PC 35:5

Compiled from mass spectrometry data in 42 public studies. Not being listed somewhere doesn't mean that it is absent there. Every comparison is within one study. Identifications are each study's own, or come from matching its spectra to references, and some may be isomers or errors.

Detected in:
blood plasma (Homo sapiens) [9 studies]
blood serum (Homo sapiens) [5 studies]
blood plasma (Mus musculus) [4 studies]
liver (Mus musculus) [3 studies]
cerebral cortex (Mus musculus) [3 studies]
kidney (Mus musculus) [2 studies]
sciatic nerve (Mus musculus) [2 studies]
skeletal muscle (Mus musculus) [2 studies]
cerebellum (Mus musculus) [2 studies]
hippocampus (Mus musculus) [2 studies]
olfactory bulb (Mus musculus) [2 studies]
skeletal muscle (Danio rerio) [1 study]
fruit (Fragaria x ananassa) [1 study]
Huh7 cells (Homo sapiens) [1 study]
Huh-7 Lok cells (Homo sapiens) [1 study]
skeletal muscle (Homo sapiens) [1 study]
muscle (Homo sapiens) [1 study]
HCT116 cells (Homo sapiens) [1 study]
umbilical cord blood plasma (Homo sapiens) [1 study]
cord blood plasma (Homo sapiens) [1 study]
MIA PaCa-2 cells (Homo sapiens) [1 study]
blood (Homo sapiens) [1 study]
HT-1080 cells (Homo sapiens) [1 study]
white adipose tissue (Homo sapiens) [1 study]
retina (Mus musculus) [1 study]
heart (Mus musculus) [1 study]
hypothalamus (Mus musculus) [1 study]
medulla (Mus musculus) [1 study]
midbrain (Mus musculus) [1 study]
pons (Mus musculus) [1 study]
thalamus (Mus musculus) [1 study]
basal ganglia (Mus musculus) [1 study]
lung (Mus musculus) [1 study]
heart ventricle (Mus musculus) [1 study]
leaf (Ocimum basilicum) [1 study]
blood plasma (Rattus norvegicus) [1 study]
supraspinatus muscle (Rattus norvegicus) [1 study]
distal colon (Rattus norvegicus) [1 study]
colon (Rattus norvegicus) [1 study]
intestinal neoplasm (Rattus norvegicus) [1 study]
fruit (Solanum lycopersicum) [1 study]

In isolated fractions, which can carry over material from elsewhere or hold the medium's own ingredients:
skeletal muscle, mitochondria (Homo sapiens) [1 study]
frontal cortex, extracellular vesicles (Homo sapiens) [1 study]
gastrocnemius muscle, mitochondria (Rattus norvegicus) [1 study]
kidney cortex, mitochondria (Rattus norvegicus) [1 study]

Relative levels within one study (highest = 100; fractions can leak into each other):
Mus musculus: olfactory bulb 100, basal ganglia 38, hippocampus 37, thalamus 37, down to cerebellum 14

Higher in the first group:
whole-body Gclc knockout vs wild type, both tamoxifen-treated — serum of adult mice — 1.6-fold (n=4)
fish oil vs no fish oil, both with AOM — colon of rats — 3-fold (n=3)
fish oil vs no fish oil, without tumor — distal colon of rats — 4-fold (n=3)
alkylglycerol diet vs standard chow, in dilated cardiomyopathy — ventricles of 26-week-old female mice — 3.2-fold (n=7)
alkylglycerol diet vs standard chow, in non-transgenic mice — ventricles of 26-week-old female mice — 3.1-fold (n=11)
ethanol binge (5 g/kg, 9 h) vs saline, fat-1 mice on a high-fat diet — liver of female fat-1 transgenic mice fed a high-fat diet — 1.8-fold (n=7)

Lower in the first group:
alkylglycerol diet vs standard chow, in non-transgenic mice — blood plasma of 26-week-old female mice — 1.5-fold (n=11)
alkylglycerol diet vs standard chow, in dilated cardiomyopathy — blood plasma of 26-week-old male mice — 1.7-fold (n=8)
dilated cardiomyopathy vs non-transgenic, both on standard chow — ventricles of 26-week-old female mice — 1.7-fold (n=8)
aged (112 weeks) vs young (8 weeks) — femoral muscle of male C57BL/6J mice — 1.9-fold (n=5)
10 days after rotator cuff tear vs before tear — left supraspinatus muscle of rats — 2.5-fold (n=5)
30 days after rotator cuff tear vs before tear — left supraspinatus muscle of rats — 2.1-fold (n=5)

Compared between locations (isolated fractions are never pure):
cerebellum vs cerebral cortex — brain regions of 92-week-old wild-type C57BL/6N mice — 2.5-fold lower (n=16)
cord blood vs first trimester maternal plasma — Homo sapiens — 3-fold lower (n=44)
olfactory bulb vs cerebral cortex — brain regions of 92-week-old wild-type C57BL/6N mice — 3.4-fold higher (n=15)